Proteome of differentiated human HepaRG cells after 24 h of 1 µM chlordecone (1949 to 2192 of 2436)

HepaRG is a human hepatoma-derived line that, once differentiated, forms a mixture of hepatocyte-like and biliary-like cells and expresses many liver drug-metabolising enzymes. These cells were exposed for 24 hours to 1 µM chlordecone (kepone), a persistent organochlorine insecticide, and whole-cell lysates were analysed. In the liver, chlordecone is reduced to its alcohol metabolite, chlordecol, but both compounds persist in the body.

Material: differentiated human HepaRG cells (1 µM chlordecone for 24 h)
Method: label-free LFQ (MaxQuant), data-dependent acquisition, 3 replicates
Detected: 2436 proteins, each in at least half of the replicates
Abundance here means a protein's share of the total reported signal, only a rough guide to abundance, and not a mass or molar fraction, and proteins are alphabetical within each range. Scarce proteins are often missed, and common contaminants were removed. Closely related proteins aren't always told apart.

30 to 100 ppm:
ATP-binding cassette sub-family F member 3 (ABCF3) [Q9NUQ8]; Abl interactor 1 (ABI1) [Q8IZP0]; Golgi resident protein GCP60 (ACBD3) [Q9H3P7]; Acyl-coenzyme A thioesterase 8 (ACOT8) [O14734]; Lysosomal acid phosphatase (ACP2) [P11117]; Alpha-adducin (ADD1) [P35611]; Alcohol dehydrogenase 1A (ADH1A) [P07327]; ADP-ribosylhydrolase ARH3 (ADPRS) [Q9NX46]; Adenylosuccinate synthetase isozyme 1 (ADSS1) [Q8N142]; Agrin (AGRN) [O00468]; AH receptor-interacting protein (AIP) [O00170]; A-kinase anchor protein 12 (AKAP12) [Q02952]; AMP deaminase 2 (AMPD2) [Q01433]; AP-3 complex subunit delta-1 (AP3D1) [O14617]; AP-3 complex subunit sigma-1 (AP3S1) [Q92572]; ADP-ribosylation factor-like protein 2 (ARL2) [P36404]; Armadillo repeat-containing protein 10 (ARMC10) [Q8N2F6].
V-type proton ATPase subunit d 1 (ATP6V0D1) [P61421]; V-type proton ATPase subunit E 1 (ATP6V1E1) [P36543]; V-type proton ATPase subunit F (ATP6V1F) [Q16864]; Large proline-rich protein BAG6 (BAG6) [P46379]; BRCA2 and CDKN1A-interacting protein (BCCIP) [Q9P287]; BH3-interacting domain death agonist (BID) [P55957]; UPF0696 protein C11orf68 (C11orf68) [Q9H3H3]; Multifunctional protein CAD (CAD) [P27708]; Cell adhesion molecule 1 (CADM1) [Q9BY67]; Adenylyl cyclase-associated protein 2 (CAP2) [P40123]; Coiled-coil domain-containing protein 6 (CCDC6) [Q16204]; CD109 antigen (CD109) [Q6YHK3]; Charged multivesicular body protein 1b (CHMP1B) [Q7LBR1]; Charged multivesicular body protein 5 (CHMP5) [Q9NZZ3]; Putative lipid scramblase CLPTM1 (CLPTM1) [O96005]; N-acylneuraminate cytidylyltransferase (CMAS) [Q8NFW8]; COMM domain-containing protein 3 (COMMD3) [Q9UBI1].
Coatomer subunit gamma-2 (COPG2) [Q9UBF2]; Ubiquinone biosynthesis monooxygenase COQ6, mitochondrial (COQ6) [Q9Y2Z9]; Cytochrome c oxidase subunit 7A2-like, mitochondrial (COX7A2L) [O14548]; Ceruloplasmin (CP) [P00450]; Carboxypeptidase M (CPM) [P14384]; Casein kinase II subunit alpha' (CSNK2A2) [P19784]; Cullin-2 (CUL2) [Q13617]; Sterol 26-hydroxylase, mitochondrial (CYP27A1) [Q02318]; Cytochrome P450 4F3 (CYP4F3) [Q08477]; Deoxycytidylate deaminase (DCTD) [P32321]; DNA damage-binding protein 2 (DDB2) [Q92466]; Derlin-1 (DERL1) [Q9BUN8]; Dehydrogenase/reductase SDR family member 7B (DHRS7B) [Q6IAN0]; ATP synthase subunit s, mitochondrial (DMAC2L) [Q99766]; DnaJ homolog subfamily C member 10 (DNAJC10) [Q8IXB1]; DnaJ homolog subfamily C member 13 (DNAJC13) [O75165]; DnaJ homolog subfamily C member 8 (DNAJC8) [O75937].
Dipeptidyl peptidase 9 (DPP9) [Q86TI2]; Dihydropyrimidinase (DPYS) [Q14117]; Developmentally-regulated GTP-binding protein 2 (DRG2) [P55039]; Desmoplakin (DSP) [P15924]; E3 ubiquitin-protein ligase DTX3L (DTX3L) [Q8TDB6]; Early endosome antigen 1 (EEA1) [Q15075]; Translation initiation factor eIF2B subunit alpha (EIF2B1) [Q14232]; Translation initiation factor eIF2B subunit gamma (EIF2B3) [Q9NR50]; Translation initiation factor eIF2B subunit delta (EIF2B4) [Q9UI10]; Translation initiation factor eIF2B subunit epsilon (EIF2B5) [Q13144]; ELAV-like protein 1 (ELAVL1) [Q15717]; ELMO domain-containing protein 2 (ELMOD2) [Q8IZ81]; Endonuclease G, mitochondrial (ENDOG) [Q14249]; Ectonucleotide pyrophosphatase/phosphodiesterase family member 1 (ENPP1) [P22413]; Band 4.1-like protein 2 (EPB41L2) [O43491]; Endoplasmic reticulum aminopeptidase 1 (ERAP1) [Q9NZ08]; Endoplasmic reticulum metallopeptidase 1 (ERMP1) [Q7Z2K6].
Exocyst complex component 4 (EXOC4) [Q96A65]; Exocyst complex component 5 (EXOC5) [O00471]; Exocyst complex component 7 (EXOC7) [Q9UPT5]; Protein FAM114A2 (FAM114A2) [Q9NRY5]; Protein FAM50A (FAM50A) [Q14320]; FAST kinase domain-containing protein 5, mitochondrial (FASTKD5) [Q7L8L6]; Four and a half LIM domains protein 1 (FHL1) [Q13642]; Peptidyl-prolyl cis-trans isomerase FKBP8 (FKBP8) [Q14318]; Protein flightless-1 homolog (FLII) [Q13045]; Fibronectin (FN1) [P02751]; Formin-binding protein 1-like (FNBP1L) [Q5T0N5]; Alpha-ketoglutarate-dependent dioxygenase FTO (FTO) [Q9C0B1]; RNA-binding protein FXR1 (FXR1) [P51114]; Golgi-specific brefeldin A-resistance guanine nucleotide exchange factor 1 (GBF1) [Q92538]; 2-amino-3-ketobutyrate coenzyme A ligase, mitochondrial (GCAT) [O75600]; Ribosome-releasing factor 2, mitochondrial (GFM2) [Q969S9]; Vitamin K-dependent gamma-carboxylase (GGCX) [P38435].
GDP-mannose 4,6 dehydratase (GMDS) [O60547]; Guanine nucleotide-binding protein subunit alpha-13 (GNA13) [Q14344]; Golgi phosphoprotein 3 (GOLPH3) [Q9H4A6]; Glycogenin-1 (GYG1) [P46976]; Histone acetyltransferase type B catalytic subunit (HAT1) [O14929]; Heterogeneous nuclear ribonucleoproteins C1/C2 (HNRNPC/HNRNPCL4/HNRNPCL1/…) [P07910]; Heterogeneous nuclear ribonucleoprotein R (HNRNPR) [O43390]; 4-hydroxy-2-oxoglutarate aldolase, mitochondrial (HOGA1) [Q86XE5]; Heterochromatin protein 1-binding protein 3 (HP1BP3) [Q5SSJ5]; Serine protease HTRA2, mitochondrial (HTRA2) [O43464]; Huntingtin-interacting protein K (HYPK) [Q9NX55]; Intraflagellar transport protein 27 homolog (IFT27) [Q9BW83]; Integrin alpha-5 (ITGA5) [P08648]; Protein jagunal homolog 1 (JAGN1) [Q8N5M9]; ER lumen protein-retaining receptor 1 (KDELR1) [P24390]; 3-ketodihydrosphingosine reductase (KDSR) [Q06136]; Kynurenine--oxoglutarate transaminase 3 (KYAT3) [Q6YP21].
Kynureninase (KYNU) [Q16719]; Trans-3-hydroxy-L-proline dehydratase (L3HYPDH) [Q96EM0]; Leucine--tRNA ligase, mitochondrial (LARS2) [Q15031]; Lipase maturation factor 2 (LMF2) [Q9BU23]; Lamin-B2 (LMNB2) [Q03252]; Lipopolysaccharide-responsive and beige-like anchor protein (LRBA) [P50851]; Leucine-rich repeat flightless-interacting protein 1 (LRRFIP1) [Q32MZ4]; Protein LSM12 (LSM12) [Q3MHD2]; U6 snRNA-associated Sm-like protein LSm5 (LSM5) [Q9Y4Y9]; U6 snRNA-associated Sm-like protein LSm6 (LSM6) [P62312]; Tyrosine-protein kinase Lyn (LYN/HCK) [P07948]; Complex III assembly factor LYRM7 (LYRM7) [Q5U5X0]; Alpha-mannosidase 2 (MAN2A1) [Q16706]; Methionine--tRNA ligase, cytoplasmic (MARS1) [P56192]; Malonyl-CoA-acyl carrier protein transacylase, mitochondrial (MCAT) [Q8IVS2]; DNA replication licensing factor MCM4 (MCM4) [P33991]; DNA replication licensing factor MCM5 (MCM5) [P33992].
DNA replication licensing factor MCM6 (MCM6) [Q14566]; Enoyl-[acyl-carrier-protein] reductase, mitochondrial (MECR) [Q9BV79]; Methionine aminopeptidase 1 (METAP1) [P53582]; Monoglyceride lipase (MGLL) [Q99685]; Methylated-DNA--protein-cysteine methyltransferase (MGMT) [P16455]; Transport and Golgi organization protein 1 homolog (MIA3) [Q5JRA6]; Mitochondrial intermediate peptidase (MIPEP) [Q99797]; Double-strand break repair protein MRE11 (MRE11) [P49959]; Methylthioribose-1-phosphate isomerase (MRI1) [Q9BV20]; Large ribosomal subunit protein uL16m (MRPL16) [Q9NX20]; Large ribosomal subunit protein uL2m (MRPL2) [Q5T653]; Large ribosomal subunit protein mL50 (MRPL50) [Q8N5N7]; Large ribosomal subunit protein mL65 (MRPS30) [Q9NP92]; NADH-ubiquinone oxidoreductase chain 2 (MT-ND2) [P03891]; Translation initiation factor IF-2, mitochondrial (MTIF2) [P46199]; Exosome RNA helicase MTR4 (MTREX) [P42285]; Myb-binding protein 1A (MYBBP1A) [Q9BQG0].
Unconventional myosin-XVIIIa (MYO18A) [Q92614]; Nuclear autoantigenic sperm protein (NASP) [P49321]; Neutral cholesterol ester hydrolase 1 (NCEH1) [Q6PIU2]; Sialidase-1 (NEU1) [Q99519]; NFU1 iron-sulfur cluster scaffold homolog, mitochondrial (NFU1) [Q9UMS0]; Nicotinamide/nicotinic acid mononucleotide adenylyltransferase 1 (NMNAT1) [Q9HAN9]; Nardilysin (NRDC) [O43847]; RNA cytosine C(5)-methyltransferase NSUN2 (NSUN2) [Q08J23]; Cytosolic Fe-S cluster assembly factor NUBP2 (NUBP2) [Q9Y5Y2]; NudC domain-containing protein 2 (NUDCD2) [Q8WVJ2]; NudC domain-containing protein 3 (NUDCD3) [Q8IVD9]; Oxysterol-binding protein-related protein 9 (OSBPL9) [Q96SU4]; Prolyl 4-hydroxylase subunit alpha-1 (P4HA1) [P13674]; [Pyruvate dehydrogenase [acetyl-transferring]]-phosphatase 1, mitochondrial (PDP1) [Q9P0J1]; Pyridoxal-dependent decarboxylase domain-containing protein 1 (PDXDC1) [Q6P996]; Phytanoyl-CoA dioxygenase, peroxisomal (PHYH) [O14832]; Phosphatidylinositol-binding clathrin assembly protein (PICALM) [Q13492].
Phospholipase A-2-activating protein (PLAA) [Q9Y263]; Perilipin-4 (PLIN4) [Q96Q06]; Protein PML (PML) [P29590]; DNA-directed RNA polymerases I, II, and III subunit RPABC3 (POLR2H) [P52434]; Peptidyl-prolyl cis-trans isomerase D (PPID) [Q08752]; Protoporphyrinogen oxidase (PPOX) [P50336]; Protein phosphatase 1 regulatory subunit 14B (PPP1R14B) [Q96C90]; Protein phosphatase 3 catalytic subunit alpha (PPP3CA/PPP3CC/PPP3CB) [Q08209]; Serine/threonine-protein phosphatase 6 regulatory subunit 3 (PPP6R3) [Q5H9R7]; Prolyl endopeptidase-like (PREPL) [Q4J6C6]; Protein kinase C alpha type (PRKCA) [P17252]; Pre-mRNA-processing factor 40 homolog A (PRPF40A) [O75400]; Pre-mRNA-processing-splicing factor 8 (PRPF8) [Q6P2Q9]; Phosphoribosyl pyrophosphate synthase-associated protein 1 (PRPSAP1) [Q14558]; 26S proteasome non-ATPase regulatory subunit 10 (PSMD10) [O75832]; Proteasome assembly chaperone 1 (PSMG1) [O95456]; Proteasome assembly chaperone 2 (PSMG2) [Q969U7].
Proteasome assembly chaperone 3 (PSMG3) [Q9BT73]; Proteasome assembly chaperone 4 (PSMG4) [Q5JS54]; Prostaglandin F2 receptor negative regulator (PTGFRN) [Q9P2B2]; Prostaglandin reductase 3 (PTGR3) [Q8N4Q0]; Pseudouridylate synthase 1 homolog (PUS1) [Q9Y606]; Nicotinate-nucleotide pyrophosphorylase [carboxylating] (QPRT) [Q15274]; Ras-related protein Rab-27B (RAB27B/RAB27A) [O00194]; DNA repair protein RAD50 (RAD50) [Q92878]; RNA-binding motif protein, X chromosome (RBMX/RBMXL2/RBMXL1/…) [P38159]; Regulator of chromosome condensation (RCC1) [P18754]; Retinol dehydrogenase 14 (RDH14) [Q9HBH5]; Oligoribonuclease, mitochondrial (REXO2) [Q9Y3B8]; Rho-related GTP-binding protein RhoB (RHOB) [P62745]; Regulation of nuclear pre-mRNA domain-containing protein 1B (RPRD1B) [Q9NQG5]; Ribonucleoside-diphosphate reductase subunit M2 (RRM2) [P31350]; Sarcosine dehydrogenase, mitochondrial (SARDH) [Q9UL12]; Secretory carrier-associated membrane protein 3 (SCAMP3) [O14828].
Selenocysteine lyase (SCLY) [Q96I15]; Protein scribble homolog (SCRIB) [Q14160]; SEC23-interacting protein (SEC23IP) [Q9Y6Y8]; Translocation protein SEC63 homolog (SEC63) [Q9UGP8]; Selenide, water dikinase 2 (SEPHS2) [Q99611]; Alpha-1-antichymotrypsin (SERPINA3) [P01011]; Small glutamine-rich tetratricopeptide repeat-containing protein alpha (SGTA) [O43765]; NAD-dependent protein deacylase sirtuin-5, mitochondrial (SIRT5) [Q9NXA8]; Superkiller complex protein 3 (SKIC3) [Q6PGP7]; Solute carrier family 26 member 6 (SLC26A6) [Q9BXS9]; Choline transporter-like protein 1 (SLC44A1) [Q8WWI5]; Synaptosomal-associated protein 23 (SNAP23) [O00161]; U5 small nuclear ribonucleoprotein 200 kDa helicase (SNRNP200) [O75643]; U2 small nuclear ribonucleoprotein A' (SNRPA1) [P09661]; Beta-1-syntrophin (SNTB1) [Q13884]; Sorting nexin-1 (SNX1) [Q13596]; Sorting nexin-5 (SNX5) [Q9Y5X3].
Sorting nexin-9 (SNX9) [Q9Y5X1]; SPATS2-like protein (SPATS2L) [Q9NUQ6]; Sequestosome-1 (SQSTM1) [Q13501]; Serine/arginine-rich splicing factor 9 (SRSF9) [Q13242]; Stromal interaction molecule 1 (STIM1) [Q13586]; STE20/SPS1-related proline-alanine-rich protein kinase (STK39) [Q9UEW8]; Syntaxin-4 (STX4) [Q12846]; Threonine--tRNA ligase, mitochondrial (TARS2) [Q9BW92]; Deoxyribonuclease TATDN1 (TATDN1) [Q6P1N9]; Tubulin-specific chaperone E (TBCE) [Q15813]; Transcription elongation factor A protein 1 (TCEA1) [P23193]; Thyroid hormone receptor-associated protein 3 (THRAP3) [Q9Y2W1]; tRNA (guanine(6)-N(2))-methyltransferase THUMP3 (THUMPD3) [Q9BV44]; Nucleolysin TIAR (TIAL1) [Q01085]; Fructose-2,6-bisphosphatase TIGAR (TIGAR) [Q9NQ88]; Tight junction protein 2 (TJP2) [Q9UDY2]; Thymidine kinase 2, mitochondrial (TK2) [O00142].
Transmembrane 9 superfamily member 4 (TM9SF4) [Q92544]; 182 kDa tankyrase-1-binding protein (TNKS1BP1) [Q9C0C2]; TOM1-like protein 1 (TOM1L1) [O75674]; Torsin-1A-interacting protein 1 (TOR1AIP1) [Q5JTV8]; Translocating chain-associated membrane protein 1 (TRAM1) [Q15629]; TP53-regulated inhibitor of apoptosis 1 (TRIAP1) [O43715]; tRNA (guanine(27)-N(2))-dimethyltransferase (TRMT1L) [Q7Z2T5]; CCA tRNA nucleotidyltransferase 1, mitochondrial (TRNT1) [Q96Q11]; Tubulin gamma-2 chain (TUBG2/TUBG1) [Q9NRH3]; SUMO-conjugating enzyme UBC9 (UBE2I) [P63279]; Ubiquitin-conjugating enzyme E2 Z (UBE2Z) [Q9H832]; Ubiquitin conjugation factor E4 A (UBE4A) [Q14139]; Ubiquitin carboxyl-terminal hydrolase isozyme L5 (UCHL5) [Q9Y5K5]; UDP-glucuronosyltransferase 1A3 (UGT1A3) [P35503]; Ubiquinol-cytochrome c reductase complex assembly factor 2 (UQCC2) [Q9BRT2]; Ubiquitin carboxyl-terminal hydrolase 15 (USP15) [Q9Y4E8]; Ubiquitin carboxyl-terminal hydrolase 7 (USP7) [Q93009].
Utrophin (UTRN) [P46939]; Vasodilator-stimulated phosphoprotein (VASP) [P50552]; Vacuolar protein sorting-associated protein 26B (VPS26B) [Q4G0F5]; Exportin-5 (XPO5) [Q9HAV4]; Zinc finger CCCH domain-containing protein 15 (ZC3H15) [Q8WU90]; Zinc finger protein-like 1 (ZFPL1) [O95159].